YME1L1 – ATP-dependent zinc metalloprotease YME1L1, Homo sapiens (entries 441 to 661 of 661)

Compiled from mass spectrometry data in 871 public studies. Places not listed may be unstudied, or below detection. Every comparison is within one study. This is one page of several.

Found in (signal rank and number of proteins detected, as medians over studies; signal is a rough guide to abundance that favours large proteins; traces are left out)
  hESC-derived organoids: #3400 of 7200 (1 study)
  LP-1 cells: #3600 of 8100 (1 study)
  THP-1 cells (Homo sapiens with Semliki Forest virus): #2800 of 4900 (1 study)
  KGN cells: #2600 of 4100 (3 studies, 2400 to 2600)
  LX-2 cells: #3500 of 7300 (2 studies, 2600 to 4300)
  hepatocytes: #2900 of 5200 (2 studies, 2600 to 3200)
  bronchoalveolar lavage fluid: #2800 of 4600 (1 study)
  kidney cortex: #3200 of 6200 (1 study)
  transplanted colon organoids: #2800 of 4700 (1 study)
  lentoid bodies: #3800 of 8700 (1 study)
  mature monocyte-derived dendritic cells (Homo sapiens with human herpesvirus 1): #2500 of 3800 (1 study)
  iPSC-derived dopaminergic neurons: #3800 of 8800 (1 study)
  endothelial cells: #2700 of 4300 (1 study)
  SCaBER cells: #3000 of 5400 (1 study)
  adrenal gland: #3400 of 6900 (2 studies, 2900 to 3900)
  KBM-7 cells: #3600 of 7500 (1 study)
  A-498 cells: #3600 of 7400 (1 study)
  coronary artery endothelial cells: #2900 of 4800 (2 studies, 2600 to 3200)
  substantia nigra: #3000 of 5000 (2 studies, 2900 to 3000)
  breast tumor: #2900 of 4900 (3 studies, 1700 to 3000)
  A549-ACE2 cells (Homo sapiens with Severe acute respiratory syndrome-related coronavirus): #3200 of 5700 (1 study)
  organotypic epidermis: #3500 of 6700 (1 study)
  NCI-H660 cells: #4100 of 9500 (1 study)
  limbal epithelial stem cells: #2700 of 4100 (1 study)
  A549 cells (Homo sapiens with Influenza B virus): #3100 of 5300 (1 study)
  mature monocyte-derived dendritic cells (Homo sapiens with human herpesvirus 2): #2600 of 3800 (1 study)
  left atrium: #3100 of 5300 (1 study)
  AML cells: #3400 of 6300 (2 studies, 2800 to 4100)
  occipital artery: #2800 of 4200 (1 study)
  OPM-2 cells: #3900 of 8100 (1 study)
  colorectal adenoma: #3100 of 5200 (2 studies, 2700 to 3500)
  HepAD38 cells: #2900 of 4400 (1 study)
  jejunal enteroids: #3600 of 6700 (1 study)
  leukemic stem/progenitor cells: #3900 of 7800 (1 study)
  iPSC-derived retinal pigment epithelium: #3800 of 7600 (1 study)
  lung tumor: #3600 of 6600 (2 studies, 3500 to 3700)
  iPSC-derived cortical neurons: #3300 of 5500 (2 studies, 2700 to 3800)
  induced neurons: #3900 of 7600 (3 studies, 2200 to 3900)
  WaGa cells (Homo sapiens with Merkel cell polyomavirus): #2900 of 4200 (1 study)
  aortic smooth muscle cells: #3200 of 5300 (1 study)
  peripheral blood AML blasts: #3300 of 5500 (1 study)
  SK-N-BE(2)-C cells: #3100 of 4700 (1 study)
  JeKo-1 cells: #3300 of 5500 (1 study)
  Ewing sarcoma cells: #3800 of 7300 (1 study)
  craniopharyngioma: #3200 of 5300 (1 study)
  heart: #2900 of 4200 (1 study)
  colon goblet cells: #3700 of 6800 (1 study)
  cortical organoids: #3300 of 5400 (2 studies, 3300 to 3400)
  Flp-In 293 cells: #4000 of 7700 (1 study)
  skin organoid epidermis: #3800 of 7100 (1 study)
  AC16 cells (Homo sapiens with Severe acute respiratory syndrome coronavirus 2): #3000 of 4400 (1 study)
  metastatic pancreatic ductal adenocarcinoma tumor: #3800 of 7000 (1 study)
  microglia: #3900 of 7200 (1 study)
  RPE1 cells: #3300 of 5100 (2 studies, 2700 to 3900)
  143B cells: #3100 of 4500 (1 study)
  HPAF-II cells: #3300 of 4900 (1 study)
  lung: #4600 of 9800 (2 studies, 4400 to 4800)
  T2 cells: #3300 of 4700 (1 study)
  liver spheroids: #3700 of 5900 (1 study)
  differentiated neural progenitor cells: #3700 of 5900 (1 study)
  prostate cancer organoids: #4000 of 7100 (1 study)
  mobilized peripheral blood CD34+ cells: #4400 of 8300 (1 study)
  medulloblastoma tumor: #4400 of 8300 (1 study)
  skin: #3600 of 5400 (1 study)
  medulloblastoma: #4400 of 7700 (2 studies, 4300 to 4400)
  pancreatic tumor: #4500 of 8200 (2 studies, 3500 to 5500)
  jejunal enterocytes: #4000 of 6200 (1 study)
  enteroids: #4100 of 6300 (1 study)
  thoracic aorta: #4200 of 6800 (1 study)
  midbrain organoids: #4100 of 6300 (1 study)
  intestinal organoid monolayers (Homo sapiens with microbial community): #4200 of 6300 (1 study)
  iPSC-derived midbrain dopaminergic neurons: #4300 of 6800 (2 studies, 4300 to 4400)
  breast: #4500 of 7300 (1 study)
  pancreatic neuroendocrine neoplasm: #4400 of 7000 (1 study)
  pancreatic islets: #4600 of 6900 (1 study)
  articular chondrocytes: #4900 of 7200 (1 study)
  head and neck squamous cell carcinoma tumor: #6200 of 9200 (1 study)

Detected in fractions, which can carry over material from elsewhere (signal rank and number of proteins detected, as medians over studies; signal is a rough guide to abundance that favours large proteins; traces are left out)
  SH-SY5Y cells, mitochondria: #140 of 3000 (1 study)
  K562 cells, SMA-resistant membranes: #80 of 710 (1 study)
  K562 cells, mitochondria: #200 of 3100 (1 study)
  HAP1 cells, mitochondria: #210 of 2700 (1 study)
  HCT116 cells, mitochondria: #180 of 1900 (2 studies, 180 to 190)
  U2OS cells, mitochondria: #220 of 2100 (1 study)
  HEK293 cells, mitochondria: #410 of 3100 (6 studies, 160 to 1100)
  KG-1a cells, SMA-resistant membranes: #380 of 2700 (1 study)
  HEK293T cells, mitochondria: #390 of 2800 (3 studies, 270 to 640)
  trophectoderm stem cells, nanovesicles: #340 of 2100 (1 study)
  lung adenocarcinoma cell lines, membranes: #400 of 2200 (1 study)
  PC-3 cells, membranes: #600 of 4600 (1 study)
  SK-N-AS cells, plasma membrane: #690 of 4400 (1 study)
  RPE1 cells, chromatin: #730 of 4600 (1 study)
  HEK293F cells, nucleus: #880 of 5100 (1 study)
  N/TERT keratinocytes, cell surface: #650 of 2800 (1 study)
  fibroblasts, organelles: #1000 of 6700 (1 study)
  glioblastoma cells, mitochondria-associated membranes: #1100 of 7500 (1 study)
  PNT2 cells, membranes: #710 of 3000 (1 study)
  SK-N-BE(2)-C cells, plasma membrane: #920 of 4900 (1 study)
  HCT116 cells, membranes: #650 of 2400 (1 study)
  fibroblasts, organelles (Homo sapiens with Murine respirovirus): #1100 of 6700 (1 study)
  K562 cells, NP-40-soluble fraction: #1000 of 5400 (1 study)
  HEK293F cells, microsomes: #820 of 3500 (1 study)
  U2OS cells, mitochondrial membranes: #830 of 3600 (1 study)
  C-33 A cells, cytoplasm: #670 of 2300 (1 study)
  K562 cells, mitochondria insoluble fraction: #770 of 2700 (1 study)
  NCI-H358 cells in decellularized lung scaffold, extracellular matrix extract (Homo sapiens with Rattus norvegicus): #830 of 3000 (1 study)
  brain white matter, myelin: #1000 of 4600 (1 study)
  induced pluripotent stem cells, mitochondria-enriched membranes: #900 of 3300 (1 study)
  HEK293 cells, chromatin: #1100 of 4500 (1 study)
  rhabdomyosarcoma cells, membranes: #1200 of 4500 (1 study)
  Huh7 cells, cytoplasm: #1400 of 5700 (1 study)
  fibroblasts, nucleus: #1600 of 6600 (1 study)
  neuroblastoma xenograft, plasma membrane: #1400 of 4500 (1 study)
  iPSC-derived cardiac fibroblast matrix, decellularized extracellular matrix: #1500 of 5700 (1 study)
  fibroblasts, nucleus (Homo sapiens with Murine respirovirus): #1800 of 6600 (1 study)

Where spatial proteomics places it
  mitochondrion: U2OS cells, NCI-H1568 cells, NCI-H1975 cells, NCI-H2009 cells, NCI-H727 cells, Flp-In 293 cells, MRC-5 cells, fibroblasts, HFFF2 cells, liver, HEK293 cells, SGBS adipocytes, THP-1 cells, iPSC-CMs, CFBE41o- cells, A549 cells

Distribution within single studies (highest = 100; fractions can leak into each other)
  HEL92.1.7 cells 100, UT-7 cells 95, SD-1 cells 75, SIG-M5 cells 74, down to MOLM-13 cells 46
  KYSE-270 cells 100, SU.86.86 cells 93, TT cells 76, COR-L24 cells 32
  fractions of trophectoderm stem cells: nanovesicles 100, whole 51
  SW1990 cells 100, MIA PaCa-2 cells 79, Panc 10.05 cells 77, AsPC-1 cells 58, down to HPAC cells 43
  fractions of MDA-MB-231 cells: motile vesicles 100, blebbisomes 79, large extracellular vesicles 40, small extracellular vesicles 2

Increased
  EBV infection (2 days) vs uninfected [primary B cells isolated from human peripheral blood and cultured]: 2.5× (n=3)
  EBV infection (4 days) vs uninfected [primary B cells isolated from human peripheral blood and cultured]: 2.3× (n=3)
  EBV infection (7 days) vs uninfected [primary B cells isolated from human peripheral blood and cultured]: 1.9× (n=3)
  EBV infection (14 days) vs uninfected [primary B cells isolated from human peripheral blood and cultured]: 1.8× (n=3)
  EBV infection (28 days) vs uninfected [primary B cells isolated from human peripheral blood and cultured]: 1.8× (n=3)
  colorectal cancer tumor vs adjacent normal tissue [colon tissue from colorectal cancer patients]: 1.5× (n=45)
  rosiglitazone vs solvent control [adipocytes differentiated in culture from stromal vascular fraction cells of human subcutaneous adipose tissue]: 2× (n=7)
  chronic heat stress 39 °C for 4 days vs 37 °C, wild type [human HEK293T cells]: 1.7× (n=3)
  HCMV infection (72 h) vs mock, in wild-type cells [human HFF-1 foreskin fibroblasts]: 1.5× (n=4)
  MG132 (from 2 h after infection) vs no MG132, in vaccinia virus infection at 12 h [human HFFF-TERT fibroblasts]: 1.4× (n=3)
  RSL3 vs vehicle (DMSO) [human HT-1080 fibrosarcoma cells]: 1.3× (n=3)
  iPSC 201B7 vs parental dermal fibroblasts [human induced pluripotent stem cells 201B7 vs human dermal fibroblasts HDF1388 in culture]: 1.8× (n=3)
  day 7 of differentiation vs day 0 iPSCs [human Ff-I01 iPSCs differentiated into hepatocyte-like cells in 2D culture]: 1.7× (n=3)
  day 9 of differentiation vs day 0 iPSCs [human Ff-I01 iPSCs differentiated into hepatocyte-like cells in 2D culture]: 1.5× (n=3)
  day 11 of differentiation vs day 0 iPSCs [human Ff-I01 iPSCs differentiated into hepatocyte-like cells in 2D culture]: 1.5× (n=3)
  day 13 of differentiation vs day 0 iPSCs [human Ff-I01 iPSCs differentiated into hepatocyte-like cells in 2D culture]: 1.8× (n=3); this study has 2 more such comparisons
  10-fold excess cysteine vs complete medium (24 h) [human K562 cells]: 1.9× (n=4)
  hepatocellular carcinoma tumor vs adjacent non-tumor tissue [liver tissue from patients with hepatocellular carcinoma]: 1.9× (n=124)
  E14 (1 µM, 18 h) vs DMSO [human MM.1S multiple myeloma cells]: 1.7× (n=4)
  interferon gamma (M1 polarisation) vs M-CSF-only control [surface proteins of human monocyte-derived macrophages differentiated in culture from CD14+ blood monocytes]: 2.8× (n=2)
  interleukin-4 (M2a polarisation) vs M-CSF-only control [surface proteins of human monocyte-derived macrophages differentiated in culture from CD14+ blood monocytes]: 11× (n=2)
  PRLX-93936 (500 nM, 10 h) vs DMSO [human PANC-1 pancreatic cancer cells]: 1.6× (n=3)
  5 uM brequinar (24 h) vs DMSO [human PaTu-8988T pancreatic cancer cells]: 1.3× (n=3)
  12 h after enzymatic dissociation vs undissociated monolayer [human induced pluripotent stem cell-derived retinal pigment epithelium monolayers]: 1.3× (n=3)
  48 h after enzymatic dissociation vs undissociated monolayer [human induced pluripotent stem cell-derived retinal pigment epithelium monolayers]: 1.6× (n=3)

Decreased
  CR-1-31-B (10 nM, 36 h) vs DMSO [BRAF-inhibitor-resistant human A375R melanoma cells selected with PLX4032]: 1.9× (n=4)
  interferon alpha (500 U/mL, 16 h) vs untreated, in eGFP-expressing cells [human A549 cells with doxycycline-induced expression of a V5-tagged protein]: 1.9× (n=3)
  100 µM paraquat (24 h) vs untreated [primary human brain microvascular endothelial cells expanded in culture]: 1.6× (n=3)
  prototypic OROV BeAn infection vs mock [brain organoids derived from human induced pluripotent stem cells]: 2.8× (n=3)
  novel reassortant OROV infection vs mock [brain organoids derived from human induced pluripotent stem cells]: 2.6× (n=3)
  SARS-CoV-2 infection (24 h) vs mock [human Calu-3 cells]: 1.4× (n=3)
  day 25 vs day 0 of differentiation [human cerebral organoids derived from stem cells]: 1.4× (n=4)
  day 43 vs day 0 of differentiation [human cerebral organoids derived from stem cells]: 1.7× (n=4)
  day 70 vs day 0 of differentiation [human cerebral organoids derived from stem cells]: 2× (n=4)
  day 120 vs day 0 of differentiation [human cerebral organoids derived from stem cells]: 2.3× (n=4)
  cortical organoids (IDMA medium) vs undifferentiated iPSCs [10-week cortical organoids differentiated from human induced pluripotent stem cells vs human induced pluripotent stem cells (UCLiOO017-A-1 line)]: 3.2× (n=3)
  cortical organoids (BrainPhys medium) vs undifferentiated iPSCs [10-week cortical organoids differentiated from human induced pluripotent stem cells vs human induced pluripotent stem cells (UCLiOO017-A-1 line)]: 2.2× (n=3)
  14 days of differentiation (PBS) vs undifferentiated [human neural stem cells differentiated in culture for 14 days vs human neural stem cells in culture]: 1.7× (n=3)
  GC7 vs untreated [human DU145 prostate cancer cells]: 1.6× (n=3)
  embryoid body differentiation vs undifferentiated stem cells [embryoid bodies differentiated from human H9 embryonic stem cells vs human H9 embryonic stem cells]: 1.4× (n=3)
  embryoid body differentiation vs undifferentiated stem cells [embryoid bodies differentiated from human HS980 embryonic stem cells vs human HS980 embryonic stem cells]: 1.4× (n=3)
  YME1L siRNA vs control siRNA, in wild type [mitochondria isolated from human HEK293 cells]: 2.4× (n=3)
  YME1L siRNA vs control siRNA, in Tim8b knockout [mitochondria isolated from human HEK293 cells]: 3.6× (n=3)
  ATP5MG-tFT vs ILE-Deg-tFT expression [human HEK293 Flp-In T-REx cells]: 1.6× (n=4)
  BI03058451 (1 µM, 24 h) vs DMSO [human HEK293 cells]: 1.3× (n=3)
  cycloheximide (100 µg/ml, 24 h) vs DMSO [human HEK293 cells]: 1.4× (n=3)
  CC-885 (1 µM, 24 h) vs DMSO [human HEK293 cells]: 1.3× (n=3)
  MVO26630 (AEP inhibitor, 24 h) vs untreated [human HEK293 cells]: 1.7× (n=3)
  day 12 of hepatogenic differentiation vs day 0 undifferentiated [human induced pluripotent stem cells undergoing hepatogenic differentiation]: 1.6× (n=4)
  MVA infection (12 h) vs mock-infected [human HFFF-TERT telomerase-immortalised foreskin fibroblasts]: 1.4× (n=2)
  MVA infection (18 h) vs mock-infected [human HFFF-TERT telomerase-immortalised foreskin fibroblasts]: 1.5× (n=2)
  25 µM mitragynine (24 h) vs DMSO vehicle [human HT-29 colorectal adenocarcinoma cells]: 2.6× (n=5)
  50 µM mitragynine (24 h) vs DMSO vehicle [human HT-29 colorectal adenocarcinoma cells]: 2.4× (n=5)
  ionizing radiation-induced senescence vs proliferating cells [human hTERT RPE-1 retinal pigment epithelial cells]: 1.6× (n=4)
  day 7 vs day 0 of differentiation [human imBMEP-A immortalized bone marrow erythroid progenitor cells]: 3.4× (n=8)
  induced hepatocytes vs iPSCs, both control [induced hepatocytes differentiated from human iPSCs in culture vs human induced pluripotent stem cells]: 1.6× (n=5)
  day 6 vs day 0 of neuronal differentiation [H9 human embryonic stem cells differentiating into induced neurons by NGN2 induction]: 1.5× (n=2)
  day 8 vs day 0 of neuronal differentiation [H9 human embryonic stem cells differentiating into induced neurons by NGN2 induction]: 1.5× (n=2)
  day 10 vs day 0 of neuronal differentiation [H9 human embryonic stem cells differentiating into induced neurons by NGN2 induction]: 1.4× (n=2)
  day 12 vs day 0 of neuronal differentiation [H9 human embryonic stem cells differentiating into induced neurons by NGN2 induction]: 1.6× (n=2)
  9 days of differentiation vs undifferentiated iPSCs [human iPSC-derived NGN2-induced glial-free excitatory neurons (igNeurons) differentiated from iPSCs]: 2.2× (n=3)
  day 40 neurons vs undifferentiated iPSCs [human iPSC-derived NGN2-induced glial-free excitatory neurons (igNeurons) differentiated from iPSCs]: 2.3× (n=3)
  day 14 of neuronal induction vs undifferentiated iPSCs [human iPSC-derived cells carrying doxycycline-inducible NGN2, cultured feeder-free]: 1.5× (n=3)
  pro-fibrotic conditions (no bFGF, higher seeding density) vs control (bFGF) [decellularized extracellular matrix deposited by iPSC-derived cardiac fibroblasts]: 3.3× (n=3)
  day 14 of neuronal differentiation vs undifferentiated iPSCs [human KOLF2.1J iPSCs differentiated into neurons in culture]: 1.8× (n=5)
  day 21 of neuronal differentiation vs undifferentiated iPSCs [human KOLF2.1J iPSCs differentiated into neurons in culture]: 1.9× (n=5)
  day 28 of neuronal differentiation vs undifferentiated iPSCs [human KOLF2.1J iPSCs differentiated into neurons in culture]: 2.4× (n=5)
  MYLIP knockdown vs non-targeting control [lysosomes isolated by Lyso-IP from human K562 CRISPRi cells (total lysosomal extract)]: 1.5× (n=3)
  ATP6V1E1 knockdown vs non-targeting control [lysosomes isolated by Lyso-IP from human K562 CRISPRi cells (total lysosomal extract)]: 1.5× (n=3)
  lymphocyte-rich hepatocellular carcinoma vs adjacent normal tissue [formalin-fixed paraffin-embedded liver tissue from patients with hepatocellular carcinoma]: 2.7× (n=13)
  LNCaP prostate cancer cells vs benign RWPE-1 cells, both in MEM [human LNCaP prostate cancer cells vs human RWPE-1 benign prostate epithelial cells]: 1.7× (n=3)
  day 15 of differentiation vs day 0, wild type [human LUHMES cells differentiated towards neurons in culture]: 2.1× (n=3)
  STARD7 shRNA knockdown vs control shRNA [human MCF7 breast cancer cells]: 1.6× (n=3)
  TR-57 (150 nM, 48 h) vs DMSO vehicle [human MDA-MB-231 triple-negative breast cancer cells]: 2.4× (n=11)
  100 nM crenolanib vs DMSO control [human MOLM-14 acute myeloid leukemia cells]: 1.5× (n=3)
  crenolanib plus HPI-1 combination vs DMSO control [human MOLM-14 acute myeloid leukemia cells]: 1.6× (n=3)
  BCL2 inhibitor (72 h) vs DMSO [human high-grade serous ovarian cancer cells]: 1.7× (n=3)
  5 uM brequinar (7 days) vs DMSO [human PaTu-8902 pancreatic cancer cells]: 1.4× (n=3)
  PC3 prostate cancer cells vs benign RWPE-1 cells, both in MEM [human PC3 prostate cancer cells vs human RWPE-1 benign prostate epithelial cells]: 2.2× (n=3)
  day 3 vs day 0 of neuronal induction, 2D culture [human ReNcell neural stem cells differentiated into neurons]: 1.7× (n=2)
  day 8 vs day 0 of neuronal induction, 2D culture [human ReNcell neural stem cells differentiated into neurons]: 1.8× (n=2)
  day 18 vs day 0 of neuronal induction, 2D culture [human ReNcell neural stem cells differentiated into neurons]: 1.5× (n=2)
  day 3 vs day 0 of neuronal induction, 3D culture [human ReNcell neural stem cells differentiated into neurons]: 1.5× (n=2); this study has 2 more such comparisons
  retinoic acid then retinoic acid plus TPA in 10% FBS for 6 days vs undifferentiated [human SH-SY5Y neuroblastoma cells]: 3.7× (n=3)
  SW620 vs SW480 cells [human SW620 colorectal adenocarcinoma cells vs human SW480 colorectal adenocarcinoma cells]: 1.3× (n=3)
  chronic vs acute stimulation at day 8 [in vitro stimulated primary human T cells]: 1.6× (n=3)
  MVA infection with cytosine arabinoside (12 h) vs mock-infected (12 h) [PMA-differentiated human THP-1 macrophages]: 1.3× (n=2)
  H2O2 (60 min) vs untreated [chromatin fraction of human U2OS cells]: 1.7× (n=4)

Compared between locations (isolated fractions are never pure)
  membrane/organelle fraction vs cytosol, resting cells [Homo sapiens CD4+ T cells]: 3× higher (n=3)
  nucleus vs cytoplasm in mock-infected cells [Homo sapiens cultured cells]: 2.6× higher (n=4)
  cultured fibroblasts vs cultured keratinocytes [Homo sapiens]: 2.2× lower (n=5)
  nuclear vs cytoplasmic fraction, mock-infected [Homo sapiens foreskin fibroblasts]: 2.1× higher (n=3)
  nuclear fraction vs cytoplasmic fraction [Homo sapiens HEK293F cells]: 6.1× higher (n=4)
  microsomes vs cell lysate [human HEK293T cells expressing cleavable epitope-tagged REEP5]: 1.7× lower (n=3)
  microsomes vs cell lysate [human HEK293T cells expressing cleavable epitope-tagged SEC61b]: 1.9× lower (n=3)
  HT-29 cells vs iPSCs [Homo sapiens]: 1.6× higher (n=3)
  MoVes vs small EVs [extracellular vesicles from human MDA-MB-231 breast cancer cells]: 59× higher (n=3)

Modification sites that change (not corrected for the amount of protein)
  K737 acetylation (Q96TA2): HDAC3 knockout with catalytically inactive HDAC3 vs wild type [human HAP1 cells]: 1.4× lower (n=3)
  S220 phosphorylation (Q96TA2): USP7 inhibitor (4 h) vs untreated [human retinal pigment epithelial cells]: 1.3× higher (n=2)
  S246 phosphorylation (Q96TA2): copanlisib (24 h) vs vehicle control (24 h) [human pancreatic ductal adenocarcinoma cells]: 1.7× higher (n=3)
  S246 phosphorylation (Q96TA2): copanlisib plus subasumstat (24 h) vs vehicle control (24 h) [human pancreatic ductal adenocarcinoma cells]: 2× higher (n=3)